Protein abundance in human cultured cells carrying a DHFR-MIC60 import-blocking construct, DMSO vehicle control (1 to 367 of 3678)

Human cultured cells were engineered to express dihydrofolate reductase (DHFR) fused to the N-terminus of MIC60, an inner mitochondrial membrane protein of the MICOS complex. Methotrexate binds DHFR and locks it in a folded state, so the fusion stalls in the outer-membrane translocase (TOM) and plugs mitochondrial protein import. These cells received only the DMSO vehicle, so import was not blocked, and they serve as the baseline for the blocked condition. Proteins were quantified by SILAC mass spectrometry.

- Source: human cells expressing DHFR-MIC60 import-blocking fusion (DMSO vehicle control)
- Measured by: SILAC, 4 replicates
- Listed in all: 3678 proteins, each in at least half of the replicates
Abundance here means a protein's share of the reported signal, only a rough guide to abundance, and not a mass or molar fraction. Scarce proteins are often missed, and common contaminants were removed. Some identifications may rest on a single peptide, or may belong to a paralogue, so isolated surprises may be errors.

| symbol | description | amount (%) |
| --- | --- | --- |
| HSPD1 | 60 kDa heat shock protein, mitochondrial | 2.4 |
| EEF1A1 | Elongation factor 1-alpha 1 | 2.3 |
| HSPA5 | Endoplasmic reticulum chaperone BiP | 2.3 |
| SLC3A2 | Amino acid transporter heavy chain SLC3A2 | 1.8 |
| HSP90B1 | Endoplasmin | 1.5 |
| AHNAK | Neuroblast differentiation-associated protein AHNAK | 1.4 |
| CANX | Calnexin | 1.3 |
| KRT8 | Keratin, type II cytoskeletal 8 | 1.3 |
| GAPDH | Glyceraldehyde-3-phosphate dehydrogenase | 1.2 |
| ATP5F1A | ATP synthase F(1) complex subunit alpha, mitochondrial | 1.2 |
| KRT18 | Keratin, type I cytoskeletal 18 | 1.1 |
| CALR | Calreticulin | 1.1 |
| VIM | Vimentin | 1.1 |
| ATP5F1B | ATP synthase F(1) complex subunit beta, mitochondrial | 1.1 |
| PLEC | Plectin | 0.97 |
| FLNA | Filamin-A | 0.95 |
| SPTAN1 | Spectrin alpha chain, non-erythrocytic 1 | 0.92 |
| PDIA3 | Protein disulfide-isomerase A3 | 0.89 |
| EEF2 | Elongation factor 2 | 0.84 |
| HSPA9 | Stress-70 protein, mitochondrial | 0.83 |
| CLTC | Clathrin heavy chain 1 | 0.75 |
| H4C1 | Histone H4 | 0.74 |
| P4HB | Protein disulfide-isomerase | 0.74 |
| PPIB | Peptidyl-prolyl cis-trans isomerase B | 0.68 |
| SPTBN1 | Spectrin beta chain, non-erythrocytic 1 | 0.67 |
| TFRC | Transferrin receptor protein 1 | 0.62 |
| LRPPRC | Leucine-rich PPR motif-containing protein, mitochondrial | 0.62 |
| RPN1 | Dolichyl-diphosphooligosaccharide--protein glycosyltransferase subunit 1 | 0.6 |
| ATP1A1 | Sodium/potassium-transporting ATPase subunit alpha-1 | 0.57 |
| PDIA4 | Protein disulfide-isomerase A4 | 0.56 |
| NCL | Nucleolin | 0.56 |
| POR | NADPH--cytochrome P450 reductase | 0.52 |
| ANXA2 | Annexin A2 | 0.5 |
| HSPA8 | Heat shock cognate 71 kDa protein | 0.49 |
| BASP1 | Brain acid soluble protein 1 | 0.47 |
| KTN1 | Kinectin | 0.46 |
| HSP90AB1 | Heat shock protein HSP 90-beta | 0.46 |
| SERPINH1 | Serpin H1 | 0.46 |
| RPL6 | Large ribosomal subunit protein eL6 | 0.43 |
| H2BC18 | Histone H2B type 2-F | 0.42 |
| DSP | Desmoplakin | 0.41 |
| PHB2 | Prohibitin-2 | 0.38 |
| MYH9 | Myosin-9 | 0.38 |
| SLC25A3 | Solute carrier family 25 member 3 | 0.38 |
| RPL4 | Large ribosomal subunit protein uL4 | 0.38 |
| IMMT | MICOS complex subunit MIC60 | 0.38 |
| RPL3 | Large ribosomal subunit protein uL3 | 0.37 |
| ATP2A2 | Sarcoplasmic/endoplasmic reticulum calcium ATPase 2 | 0.36 |
| VDAC1 | Non-selective voltage-gated ion channel VDAC1 | 0.36 |
| BSG | Basigin | 0.34 |
| ACTN4 | Alpha-actinin-4 | 0.34 |
| NPM1 | Nucleophosmin | 0.33 |
| GANAB | Neutral alpha-glucosidase AB | 0.33 |
| CCT8 | T-complex protein 1 subunit theta | 0.33 |
| UBA52 | Ubiquitin-ribosomal protein eL40 fusion protein | 0.33 |
| CKAP4 | Cytoskeleton-associated protein 4 | 0.33 |
| PRKDC | DNA-dependent protein kinase catalytic subunit | 0.31 |
| RRBP1 | Ribosome-binding protein 1 | 0.31 |
| PDIA6 | Protein disulfide-isomerase A6 | 0.3 |
| VDAC2 | Non-selective voltage-gated ion channel VDAC2 | 0.3 |
| HNRNPU | Heterogeneous nuclear ribonucleoprotein U | 0.27 |
| LRRC59 | Leucine-rich repeat-containing protein 59 | 0.27 |
| ABCD3 | ATP-binding cassette sub-family D member 3 | 0.26 |
| RPLP0 | Large ribosomal subunit protein uL10 | 0.26 |
| CPS1 | Carbamoyl-phosphate synthase [ammonia], mitochondrial | 0.26 |
| EEF1G | Elongation factor 1-gamma | 0.25 |
| RPL7 | Large ribosomal subunit protein uL30 | 0.25 |
| PRKCSH | Glucosidase 2 subunit beta | 0.25 |
| SLC7A5 | Large neutral amino acids transporter small subunit 1 | 0.25 |
| HNRNPA2B1 | Heterogeneous nuclear ribonucleoproteins A2/B1 | 0.25 |
| LMNA | Prelamin-A/C | 0.24 |
| HNRNPK | Heterogeneous nuclear ribonucleoprotein K | 0.24 |
| SND1 | Staphylococcal nuclease domain-containing protein 1 | 0.24 |
| PHB1 | Prohibitin 1 | 0.23 |
| MDH2 | Malate dehydrogenase, mitochondrial | 0.23 |
| HYOU1 | Hypoxia up-regulated protein 1 | 0.23 |
| HADHA | Trifunctional enzyme subunit alpha, mitochondrial | 0.23 |
| PRSS56 | Serine protease 56 | 0.22 |
| RPL13 | Large ribosomal subunit protein eL13 | 0.22 |
| CCT2 | T-complex protein 1 subunit beta | 0.22 |
| TUFM | Elongation factor Tu, mitochondrial | 0.22 |
| SERBP1 | SERPINE1 mRNA-binding protein 1 | 0.21 |
| ALDOA | Fructose-bisphosphate aldolase A | 0.21 |
| TRAP1 | Heat shock protein 75 kDa, mitochondrial | 0.21 |
| EIF4A1 | Eukaryotic initiation factor 4A-I | 0.21 |
| RPL8 | Large ribosomal subunit protein uL2 | 0.21 |
| RPS9 | Small ribosomal subunit protein uS4 | 0.21 |
| CCT3 | T-complex protein 1 subunit gamma | 0.2 |
| DYNC1H1 | Cytoplasmic dynein 1 heavy chain 1 | 0.2 |
| RPL5 | Large ribosomal subunit protein uL18 | 0.2 |
| CCT4 | T-complex protein 1 subunit delta | 0.2 |
| MRPL58 | Large ribosomal subunit protein mL62 | 0.2 |
| EPRS1 | Bifunctional glutamate/proline--tRNA ligase | 0.19 |
| HSP90AA1 | Heat shock protein HSP 90-alpha | 0.19 |
| RPL15 | Large ribosomal subunit protein eL15 | 0.19 |
| RPL18 | Large ribosomal subunit protein eL18 | 0.19 |
| MYOF | Myoferlin | 0.18 |
| AIFM1 | Apoptosis-inducing factor 1, mitochondrial | 0.18 |
| L1CAM | Neural cell adhesion molecule L1 | 0.18 |
| PHGDH | D-3-phosphoglycerate dehydrogenase | 0.18 |
| HSD17B4 | Peroxisomal multifunctional enzyme type 2 | 0.18 |
| BCAP31 | B-cell receptor-associated protein 31 | 0.18 |
| RPL10A | Large ribosomal subunit protein uL1 | 0.18 |
| HNRNPM | Heterogeneous nuclear ribonucleoprotein M | 0.18 |
| SDHA | Succinate dehydrogenase [ubiquinone] flavoprotein subunit, mitochondrial | 0.18 |
| SEC22B | Vesicle-trafficking protein SEC22b | 0.18 |
| VCP | Transitional endoplasmic reticulum ATPase | 0.18 |
| FLNB | Filamin-B | 0.17 |
| RPL23A | Large ribosomal subunit protein uL23 | 0.17 |
| CCT5 | T-complex protein 1 subunit epsilon | 0.17 |
| RPL7A | Large ribosomal subunit protein eL8 | 0.17 |
| RPS3 | Small ribosomal subunit protein uS3 | 0.17 |
| FASN | Fatty acid synthase | 0.17 |
| LAMP1 | Lysosome-associated membrane glycoprotein 1 | 0.17 |
| VPS35 | Vacuolar protein sorting-associated protein 35 | 0.17 |
| ALPP | Alkaline phosphatase, placental type | 0.16 |
| RPL13A | Large ribosomal subunit protein uL13 | 0.16 |
| RPS4X | Small ribosomal subunit protein eS4, X isoform | 0.16 |
| RAB7A | Ras-related protein Rab-7a | 0.16 |
| ITGB1 | Integrin beta-1 | 0.16 |
| SEPTIN9 | Septin-9 | 0.16 |
| CSE1L | Exportin-2 | 0.16 |
| SLC25A5 | ADP/ATP translocase 2 | 0.15 |
| EIF4G1 | Eukaryotic translation initiation factor 4 gamma 1 | 0.15 |
| HDLBP | Vigilin | 0.15 |
| RTN4 | Reticulon-4 | 0.15 |
| IQGAP1 | Ras GTPase-activating-like protein IQGAP1 | 0.15 |
| PRDX4 | Peroxiredoxin-4 | 0.15 |
| RPL18A | Large ribosomal subunit protein eL20 | 0.14 |
| GOT2 | Aspartate aminotransferase, mitochondrial | 0.14 |
| SORBS2 | Sorbin and SH3 domain-containing protein 2 | 0.14 |
| GOLGB1 | Golgin subfamily B member 1 | 0.14 |
| CYB5R3 | NADH-cytochrome b5 reductase 3 | 0.14 |
| RPL19 | Large ribosomal subunit protein eL19 | 0.14 |
| CCT7 | T-complex protein 1 subunit eta | 0.14 |
| PGK1 | Phosphoglycerate kinase 1 | 0.14 |
| XRCC6 | X-ray repair cross-complementing protein 6 | 0.14 |
| RPL27 | Large ribosomal subunit protein eL27 | 0.14 |
| ATP5F1C | ATP synthase F(1) complex subunit gamma, mitochondrial | 0.13 |
| HK2 | Hexokinase-2 | 0.13 |
| RPL27A | Large ribosomal subunit protein uL15 | 0.13 |
| LMAN1 | Protein ERGIC-53 | 0.13 |
| RPL17 | Large ribosomal subunit protein uL22 | 0.13 |
| HSPA1B | Heat shock 70 kDa protein 1B | 0.13 |
| TECR | Very-long-chain enoyl-CoA reductase | 0.13 |
| CCDC47 | PAT complex subunit CCDC47 | 0.13 |
| HADHB | Trifunctional enzyme subunit beta, mitochondrial | 0.13 |
| CALU | Calumenin | 0.13 |
| ACTN1 | Alpha-actinin-1 | 0.13 |
| HNRNPA1 | Heterogeneous nuclear ribonucleoprotein A1 | 0.13 |
| CCT6A | T-complex protein 1 subunit zeta | 0.13 |
| TOMM70 | Mitochondrial import receptor subunit TOM70 | 0.13 |
| TCP1 | T-complex protein 1 subunit alpha | 0.13 |
| HNRNPC | Heterogeneous nuclear ribonucleoproteins C1/C2 | 0.13 |
| GALNT2 | Polypeptide N-acetylgalactosaminyltransferase 2 | 0.12 |
| RPL21 | Large ribosomal subunit protein eL21 | 0.12 |
| MYO1C | Unconventional myosin-Ic | 0.12 |
| MSN | Moesin | 0.12 |
| TKT | Transketolase | 0.12 |
| DDX3X | ATP-dependent RNA helicase DDX3X | 0.12 |
| SEC61A1 | Protein transport protein Sec61 subunit alpha isoform 1 | 0.12 |
| RCN1 | Reticulocalbin-1 | 0.12 |
| EIF3A | Eukaryotic translation initiation factor 3 subunit A | 0.12 |
| ACADM | Medium-chain specific acyl-CoA dehydrogenase, mitochondrial | 0.12 |
| MTDH | Protein LYRIC | 0.12 |
| RPS3A | Small ribosomal subunit protein eS1 | 0.12 |
| LIMA1 | LIM domain and actin-binding protein 1 | 0.12 |
| CD44 | CD44 antigen | 0.12 |
| RPL28 | Large ribosomal subunit protein eL28 | 0.11 |
| SLC16A3 | Monocarboxylate transporter 4 | 0.11 |
| PRDX1 | Peroxiredoxin-1 | 0.11 |
| RPL14 | Large ribosomal subunit protein eL14 | 0.11 |
| DHX9 | ATP-dependent RNA helicase A | 0.11 |
| RPN2 | Dolichyl-diphosphooligosaccharide--protein glycosyltransferase subunit 2 | 0.11 |
| NONO | Non-POU domain-containing octamer-binding protein | 0.11 |
| COPA | Coatomer subunit alpha | 0.11 |
| FH | Fumarate hydratase, mitochondrial | 0.11 |
| UQCRC1 | Cytochrome b-c1 complex subunit 1, mitochondrial | 0.11 |
| CS | Citrate synthase, mitochondrial | 0.11 |
| SLC16A1 | Monocarboxylate transporter 1 | 0.1 |
| RPS18 | Small ribosomal subunit protein uS13 | 0.1 |
| COLGALT1 | Procollagen galactosyltransferase 1 | 0.1 |
| RPSA | Small ribosomal subunit protein uS2 | 0.1 |
| RPL32 | Large ribosomal subunit protein eL32 | 0.1 |
| ATP5PO | ATP synthase peripheral stalk subunit OSCP, mitochondrial | 0.1 |
| UGGT1 | UDP-glucose:glycoprotein glucosyltransferase 1 | 0.1 |
| DHX30 | ATP-dependent RNA helicase DHX30 | 0.1 |
| PKM | Pyruvate kinase PKM | 0.099 |
| RAN | GTP-binding nuclear protein Ran | 0.099 |
| DDOST | Dolichyl-diphosphooligosaccharide--protein glycosyltransferase 48 kDa subunit | 0.097 |
| SLC25A6 | ADP/ATP translocase 3 | 0.097 |
| KPNB1 | Importin subunit beta-1 | 0.097 |
| UQCRC2 | Cytochrome b-c1 complex subunit 2, mitochondrial | 0.096 |
| PA2G4 | Proliferation-associated protein 2G4 | 0.096 |
| TUBB | Tubulin beta chain | 0.096 |
| KRT7 | Keratin, type II cytoskeletal 7 | 0.095 |
| ERP29 | Endoplasmic reticulum resident protein 29 | 0.095 |
| SSR1 | Translocon-associated protein subunit alpha | 0.095 |
| ACTR1A | Alpha-centractin | 0.095 |
| COX4I1 | Cytochrome c oxidase subunit 4 isoform 1, mitochondrial | 0.095 |
| RPS2 | Small ribosomal subunit protein uS5 | 0.094 |
| MYH10 | Myosin-10 | 0.094 |
| PARP1 | Poly [ADP-ribose] polymerase 1 | 0.093 |
| DLD | Dihydrolipoyl dehydrogenase, mitochondrial | 0.093 |
| KARS1 | Lysine--tRNA ligase | 0.092 |
| SHMT2 | Serine hydroxymethyltransferase, mitochondrial | 0.092 |
| SEC63 | Translocation protein SEC63 homolog | 0.091 |
| RPL24 | Large ribosomal subunit protein eL24 | 0.091 |
| TXNDC5 | Thioredoxin domain-containing protein 5 | 0.091 |
| SRPRA | Signal recognition particle receptor subunit alpha | 0.091 |
| LONP1 | Lon protease homolog, mitochondrial | 0.09 |
| AFG3L2 | Mitochondrial inner membrane m-AAA protease component AFG3L2 | 0.089 |
| SSR4 | Translocon-associated protein subunit delta | 0.089 |
| LDHB | L-lactate dehydrogenase B chain | 0.088 |
| ATP5PB | ATP synthase peripheral stalk subunit b, mitochondrial | 0.088 |
| RPS7 | Small ribosomal subunit protein eS7 | 0.087 |
| IARS1 | Isoleucine--tRNA ligase, cytoplasmic | 0.087 |
| EEF1D | Elongation factor 1-delta | 0.087 |
| CD55 | Complement decay-accelerating factor | 0.086 |
| PPIA | Peptidyl-prolyl cis-trans isomerase A | 0.086 |
| PTBP1 | Polypyrimidine tract-binding protein 1 | 0.086 |
| CAT | Catalase | 0.085 |
| GNAS | Guanine nucleotide-binding protein G(s) subunit alpha isoforms XLas | 0.085 |
| TAGLN2 | Transgelin-2 | 0.085 |
| C1QBP | Complement component 1 Q subcomponent-binding protein, mitochondrial | 0.085 |
| RPL12 | Large ribosomal subunit protein uL11 | 0.085 |
| MIA3 | Transport and Golgi organization protein 1 homolog | 0.084 |
| TLN1 | Talin-1 | 0.083 |
| SLC1A5 | Neutral amino acid transporter B(0) | 0.083 |
| NSF | Vesicle-fusing ATPase | 0.083 |
| FLOT2 | Flotillin-2 | 0.082 |
| SFPQ | Splicing factor, proline- and glutamine-rich | 0.082 |
| ACTBL2 | Beta-actin-like protein 2 | 0.081 |
| ACSL3 | Fatty acid CoA ligase Acsl3 | 0.081 |
| DSG2 | Desmoglein-2 | 0.081 |
| EMC1 | ER membrane protein complex subunit 1 | 0.08 |
| ESYT1 | Extended synaptotagmin-1 | 0.08 |
| STOM | Stomatin | 0.08 |
| RPL11 | Large ribosomal subunit protein uL5 | 0.08 |
| DDX21 | Nucleolar RNA helicase 2 | 0.079 |
| CPT1A | Carnitine O-palmitoyltransferase 1, liver isoform | 0.079 |
| MTCH2 | Mitochondrial carrier homolog 2 | 0.079 |
| SLC25A13 | Electrogenic aspartate/glutamate antiporter SLC25A13, mitochondrial | 0.079 |
| LDHA | L-lactate dehydrogenase A chain | 0.079 |
| RACK1 | Small ribosomal subunit protein RACK1 | 0.079 |
| RPL35A | Large ribosomal subunit protein eL33 | 0.078 |
| ALDH18A1 | Delta-1-pyrroline-5-carboxylate synthase | 0.078 |
| PLOD1 | Procollagen-lysine,2-oxoglutarate 5-dioxygenase 1 | 0.078 |
| QARS1 | Glutamine--tRNA ligase | 0.077 |
| G3BP1 | Ras GTPase-activating protein-binding protein 1 | 0.076 |
| ACAT1 | Acetyl-CoA acetyltransferase, mitochondrial | 0.076 |
| NCLN | BOS complex subunit NCLN | 0.076 |
| PRDX3 | Thioredoxin-dependent peroxide reductase, mitochondrial | 0.076 |
| SEPTIN2 | Septin-2 | 0.075 |
| ILF3 | Interleukin enhancer-binding factor 3 | 0.075 |
| ACO2 | Aconitate hydratase, mitochondrial | 0.074 |
| RPLP2 | Large ribosomal subunit protein P2 | 0.074 |
| EPB41L2 | Band 4.1-like protein 2 | 0.074 |
| RPS11 | Small ribosomal subunit protein uS17 | 0.074 |
| JUP | Junction plakoglobin | 0.074 |
| RPL23 | Large ribosomal subunit protein uL14 | 0.074 |
| FLOT1 | Flotillin-1 | 0.073 |
| TOMM40 | Mitochondrial import receptor subunit TOM40 homolog | 0.073 |
| SFXN1 | Sideroflexin-1 | 0.073 |
| RARS1 | Arginine--tRNA ligase, cytoplasmic | 0.073 |
| XRCC5 | X-ray repair cross-complementing protein 5 | 0.073 |
| DDX5 | Probable ATP-dependent RNA helicase DDX5 | 0.072 |
| STT3A | Dolichyl-diphosphooligosaccharide--protein glycosyltransferase subunit STT3A | 0.072 |
| RPS6 | Small ribosomal subunit protein eS6 | 0.072 |
| RPL31 | Large ribosomal subunit protein eL31 | 0.071 |
| CSPG4 | Chondroitin sulfate proteoglycan 4 | 0.071 |
| PLOD3 | Multifunctional procollagen lysine hydroxylase and glycosyltransferase LH3 | 0.07 |
| EIF4A3 | Eukaryotic initiation factor 4A-III | 0.07 |
| IPO5 | Importin-5 | 0.07 |
| MAP4 | Microtubule-associated protein 4 | 0.07 |
| ASPH | Aspartyl/asparaginyl beta-hydroxylase | 0.069 |
| SEPTIN7 | Septin-7 | 0.069 |
| ACADVL | Very long-chain specific acyl-CoA dehydrogenase, mitochondrial | 0.069 |
| SLC25A24 | Mitochondrial adenyl nucleotide antiporter SLC25A24 | 0.069 |
| GLUD1 | Glutamate dehydrogenase 1, mitochondrial | 0.067 |
| GNA13 | Guanine nucleotide-binding protein subunit alpha-13 | 0.067 |
| ALDH3A2 | Aldehyde dehydrogenase family 3 member A2 | 0.067 |
| MISP | Mitotic interactor and substrate of PLK1 | 0.067 |
| ACOX1 | Peroxisomal acyl-coenzyme A oxidase 1 | 0.067 |
| EIF5A | Eukaryotic translation initiation factor 5A-1 | 0.066 |
| RPL22 | Large ribosomal subunit protein eL22 | 0.066 |
| ENO1 | Alpha-enolase | 0.065 |
| OXCT1 | Succinyl-CoA:3-ketoacid coenzyme A transferase 1, mitochondrial | 0.065 |
| EMD | Emerin | 0.064 |
| VDAC3 | Non-selective voltage-gated ion channel VDAC3 | 0.064 |
| RPS8 | Small ribosomal subunit protein eS8 | 0.064 |
| TIMM44 | Mitochondrial import inner membrane translocase subunit TIM44 | 0.064 |
| PNPT1 | Polyribonucleotide nucleotidyltransferase 1, mitochondrial | 0.063 |
| AGPS | Alkyldihydroxyacetonephosphate synthase, peroxisomal | 0.063 |
| DBN1 | Drebrin | 0.063 |
| HSPE1 | 10 kDa heat shock protein, mitochondrial | 0.062 |
| COPB1 | Coatomer subunit beta | 0.062 |
| EBP | 3-beta-hydroxysteroid-Delta(8),Delta(7)-isomerase | 0.062 |
| LARS1 | Leucine--tRNA ligase, cytoplasmic | 0.062 |
| EZR | Ezrin | 0.062 |
| CKMT1A | Creatine kinase U-type, mitochondrial | 0.061 |
| RPS16 | Small ribosomal subunit protein uS9 | 0.061 |
| SRPRB | Signal recognition particle receptor subunit beta | 0.061 |
| SACM1L | Phosphatidylinositol-3-phosphatase SAC1 | 0.061 |
| HSD17B10 | 3-hydroxyacyl-CoA dehydrogenase type-2 | 0.061 |
| BAG2 | BAG family molecular chaperone regulator 2 | 0.06 |
| MARS1 | Methionine--tRNA ligase, cytoplasmic | 0.06 |
| ILF2 | Interleukin enhancer-binding factor 2 | 0.06 |
| PDCD6IP | Programmed cell death 6-interacting protein | 0.06 |
| XPO1 | Exportin-1 | 0.059 |
| MYO1B | Unconventional myosin-Ib | 0.059 |
| ITPR1 | Inositol 1,4,5-trisphosphate-gated calcium channel ITPR1 | 0.059 |
| LSG1 | Large subunit GTPase 1 homolog | 0.059 |
| SLC25A1 | Tricarboxylate transport protein, mitochondrial | 0.058 |
| AP2B1 | AP-2 complex subunit beta | 0.058 |
| NUP155 | Nuclear pore complex protein Nup155 | 0.058 |
| MMAB | Corrinoid adenosyltransferase MMAB | 0.058 |
| PLOD2 | Procollagen-lysine,2-oxoglutarate 5-dioxygenase 2 | 0.057 |
| DNAJB11 | DnaJ homolog subfamily B member 11 | 0.057 |
| GPD2 | Glycerol-3-phosphate dehydrogenase, mitochondrial | 0.057 |
| SNRNP200 | U5 small nuclear ribonucleoprotein 200 kDa helicase | 0.057 |
| ASS1 | Argininosuccinate synthase | 0.057 |
| TMED9 | Transmembrane emp24 domain-containing protein 9 | 0.057 |
| RPS15A | Small ribosomal subunit protein uS8 | 0.057 |
| HNRNPL | Heterogeneous nuclear ribonucleoprotein L | 0.057 |
| RAB10 | Ras-related protein Rab-10 | 0.056 |
| FKBP10 | Peptidyl-prolyl cis-trans isomerase FKBP10 | 0.056 |
| STIP1 | Stress-induced-phosphoprotein 1 | 0.056 |
| MOGS | Mannosyl-oligosaccharide glucosidase | 0.056 |
| ARPC2 | Actin-related protein 2/3 complex subunit 2 | 0.055 |
| MT-CO2 | Cytochrome c oxidase subunit 2 | 0.055 |
| TMEM214 | Transmembrane protein 214 | 0.055 |
| TMEM33 | Transmembrane protein 33 | 0.055 |
| MATR3 | Matrin-3 | 0.054 |
| MCAM | Cell surface glycoprotein MUC18 | 0.054 |
| ATP1B3 | Sodium/potassium-transporting ATPase subunit beta-3 | 0.054 |
| KHSRP | Far upstream element-binding protein 2 | 0.054 |
| ESYT2 | Extended synaptotagmin-2 | 0.054 |
| CHCHD3 | MICOS complex subunit MIC19 | 0.054 |
| AP2A1 | AP-2 complex subunit alpha-1 | 0.054 |
| RPS14 | Small ribosomal subunit protein uS11 | 0.053 |
| RPL29 | Large ribosomal subunit protein eL29 | 0.053 |
| IDH3A | Isocitrate dehydrogenase [NAD] subunit alpha, mitochondrial | 0.053 |
| DARS1 | Aspartate--tRNA ligase, cytoplasmic | 0.053 |
| PTGFRN | Prostaglandin F2 receptor negative regulator | 0.053 |
| TMX1 | Thioredoxin-related transmembrane protein 1 | 0.052 |
| RPL35 | Large ribosomal subunit protein uL29 | 0.052 |
| GNAI3 | Guanine nucleotide-binding protein G(i) subunit alpha-3 | 0.052 |
| AP2M1 | AP-2 complex subunit mu | 0.052 |
| VAPA | Vesicle-associated membrane protein-associated protein A | 0.052 |
| HACD3 | Very-long-chain (3R)-3-hydroxyacyl-CoA dehydratase 3 | 0.052 |
| GSTK1 | Glutathione S-transferase kappa 1 | 0.051 |
| PGAM5 | Serine/threonine-protein phosphatase PGAM5, mitochondrial | 0.051 |
| TRMT10C | tRNA methyltransferase 10 homolog C | 0.051 |
| RPS23 | Small ribosomal subunit protein uS12 | 0.051 |
| H2AC18 | Histone H2A type 2-A | 0.051 |
| PLXNB2 | Plexin-B2 | 0.051 |
| HMGB1 | High mobility group protein B1 | 0.051 |
| RPS5 | Small ribosomal subunit protein uS7 | 0.05 |
| CAND1 | Cullin-associated NEDD8-dissociated protein 1 | 0.05 |
| SYNCRIP | Heterogeneous nuclear ribonucleoprotein Q | 0.05 |
| RTN3 | Reticulon-3 | 0.05 |
| RPS10 | Small ribosomal subunit protein eS10 | 0.05 |
| YWHAE | 14-3-3 protein epsilon | 0.05 |
| EPHX1 | Epoxide hydrolase 1 | 0.049 |
| ACSL4 | Long-chain-fatty-acid--CoA ligase 4 | 0.049 |
| RPS13 | Small ribosomal subunit protein uS15 | 0.049 |

The most abundant proteins mix endoplasmic reticulum chaperones and folding enzymes (BiP, endoplasmin, calnexin, calreticulin, PDIA3) with mitochondrial chaperones and ATP synthase subunits (HSPD1, HSPA9, ATP5F1A, ATP5F1B), as expected for whole cultured cells. The simple-epithelial keratins 8 and 18 appear near the top together with vimentin. The MIC60 (IMMT) value may include the overexpressed DHFR-MIC60 fusion as well as the endogenous protein.